**Svil Supervillin in Rattus norvegicus**

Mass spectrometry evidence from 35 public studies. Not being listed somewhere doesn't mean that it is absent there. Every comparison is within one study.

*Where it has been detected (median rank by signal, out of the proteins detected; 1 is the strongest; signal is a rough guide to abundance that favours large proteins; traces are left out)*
• primitive heart tube [rank 620 of 7100 (1 study)]
• INS-1E cells [rank 1100 of 10000 (1 study)]
• neurointermediate lobe of pituitary [rank 960 of 7400 (2 studies, 760 to 1100)]
• Sertoli cells [rank 810 of 4400 (1 study)]
• colon [rank 600 of 1800 (1 study)]
• cardiomyocyte-neuron co-culture [rank 750 of 2500 (1 study)]
• atrial cardiomyocytes [rank 1200 of 4400 (1 study)]
• bone marrow mesenchymal stromal cells [rank 1600 of 7300 (1 study)]
• heart left ventricle [rank 1200 of 3300 (4 studies, 470 to 1900)]
• left atrium [rank 1500 of 5600 (1 study)]
• right atrium [rank 1700 of 5700 (1 study)]
• heart [rank 1500 of 4300 (8 studies, middle half 810 to 1800)]
• right ventricle [rank 1900 of 5300 (1 study)]
• prostate [rank 1700 of 3900 (1 study)]
• INS-1 cells [rank 2000 of 5000 (1 study)]
• lung [rank 2600 of 7600 (2 studies, 2500 to 2700)]
• heart primordium [rank 2700 of 7200 (1 study)]
• left ventricle [rank 2400 of 5400 (1 study)]
• skeletal muscle [rank 2000 of 3400 (1 study)]
• submandibular gland [rank 2500 of 4700 (1 study)]
• thymus [rank 2300 of 3800 (1 study)]
• liver [rank 2700 of 5200 (2 studies, 1700 to 3800)]
• NR8383 cells [rank 3300 of 6000 (1 study)]
• spinal cord [rank 4000 of 6900 (2 studies, 3600 to 4500)]
• kidney [rank 4900 of 7600 (2 studies, 4900 to 5000)]

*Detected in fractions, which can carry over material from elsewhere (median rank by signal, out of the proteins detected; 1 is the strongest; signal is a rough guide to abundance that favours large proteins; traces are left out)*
• INS-1E cells, nucleus [rank 120 of 9300 (1 study)]
• L6 myoblasts, membranes [rank 380 of 6200 (1 study)]
• INS-1E cells, membranes [rank 2300 of 9300 (1 study)]

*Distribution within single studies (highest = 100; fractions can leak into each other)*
• skeletal muscle 100, lung 78, kidney 30, testis 21
• fractions of INS-1E cells: nucleus 100, whole 6, membranes 2, cytoplasm 2

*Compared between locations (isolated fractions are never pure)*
• Rattus norvegicus INS-1E cells; cytoplasm vs total lysate: 4.4-fold lower (n=3)
• Rattus norvegicus INS-1E cells; membrane fraction vs total lysate: 3.5-fold lower (n=3)
• Rattus norvegicus INS-1E cells; nucleus vs total lysate: 16-fold higher (n=3)
• heart tissue of rats; left atrium vs left ventricle: 2.1-fold higher (n=3)
• Rattus norvegicus; lung vs kidney: 2.4-fold higher (n=4)
• Rattus norvegicus; leg muscle vs kidney: 3.6-fold higher (n=4)

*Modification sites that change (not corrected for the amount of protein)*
• S1040 phosphorylation (F1M155): differentiated rat L6 myotubes; DNP vs untreated: 2.7-fold lower (n=4)
• S1040 phosphorylation (F1M155): differentiated rat L6 myotubes; aripiprazole vs untreated: 3.1-fold lower (n=4)
• S1176 phosphorylation (F1M155): differentiated rat L6 myotubes; DNP vs untreated: 2.2-fold lower (n=4)
• S1176 phosphorylation (F1M155): differentiated rat L6 myotubes; aripiprazole vs untreated: 2.1-fold lower (n=4)
• S1185 phosphorylation (F1M155): differentiated rat L6 myotubes; aripiprazole vs untreated: 2.7-fold lower (n=4)
• S219 phosphorylation (F1M155): differentiated rat L6 myotubes; thapsigargin vs untreated: 2-fold lower (n=4)
• S226 phosphorylation (F1M155): differentiated rat L6 myotubes; thapsigargin vs untreated: 2.2-fold lower (n=4)
• S298 phosphorylation (F1M155): differentiated rat L6 myotubes; aripiprazole vs untreated: 3.1-fold lower (n=4)
• S298 phosphorylation (F1M155): differentiated rat L6 myotubes; AICAR and A-769662 vs untreated: 1.9-fold lower (n=3)
• S298 phosphorylation (F1M155): differentiated rat L6 myotubes; hyperosmotic stress vs untreated: 2-fold higher (n=3)
• S299 phosphorylation (F1M155): differentiated rat L6 myotubes; aripiprazole vs untreated: 3.1-fold lower (n=4)
• S299 phosphorylation (F1M155): differentiated rat L6 myotubes; AICAR and A-769662 vs untreated: 1.9-fold lower (n=3)
• S299 phosphorylation (F1M155): differentiated rat L6 myotubes; hyperosmotic stress vs untreated: 2-fold higher (n=3)
• S345 phosphorylation (F1M155): differentiated rat L6 myotubes; DNP vs untreated: quantified only in DNP (n=4)
• S345 phosphorylation (F1M155): differentiated rat L6 myotubes; aripiprazole vs untreated: quantified only in aripiprazole (n=4)
• S502 phosphorylation (F1M155): differentiated rat L6 myotubes; aripiprazole vs untreated: 8.9-fold lower (n=4)
• S504 phosphorylation (F1M155): differentiated rat L6 myotubes; DNP vs untreated: 2.5-fold lower (n=4)
• S851 phosphorylation (F1M155): differentiated rat L6 myotubes; DNP vs untreated: 2-fold higher (n=4)
• S851 phosphorylation (F1M155): differentiated rat L6 myotubes; thapsigargin vs untreated: 1.6-fold higher (n=4)
• S851 phosphorylation (F1M155): differentiated rat L6 myotubes; hyperosmotic stress vs untreated: 1.9-fold higher (n=3)
• S86 phosphorylation (F1M155): differentiated rat L6 myotubes; DNP vs untreated: 4.1-fold lower (n=4)
• S955 phosphorylation (F1M155): differentiated rat L6 myotubes; DNP vs untreated: 1.9-fold higher (n=4)
• S961 phosphorylation (F1M155): differentiated rat L6 myotubes; DNP vs untreated: 6.3-fold higher (n=4)
• S961 phosphorylation (F1M155): differentiated rat L6 myotubes; aripiprazole vs untreated: 3.8-fold higher (n=4)
• S983 phosphorylation (F1M155): differentiated rat L6 myotubes; thapsigargin vs untreated: 1.9-fold higher (n=4)
• S983 phosphorylation (F1M155): differentiated rat L6 myotubes; hyperosmotic stress vs untreated: 1.8-fold higher (n=3)
• T1181 phosphorylation (F1M155): differentiated rat L6 myotubes; DNP vs untreated: 2.5-fold lower (n=4)
• T1181 phosphorylation (F1M155): differentiated rat L6 myotubes; aripiprazole vs untreated: 2.7-fold lower (n=4)
• T1181 phosphorylation (F1M155): differentiated rat L6 myotubes; thapsigargin vs untreated: 1.6-fold lower (n=4)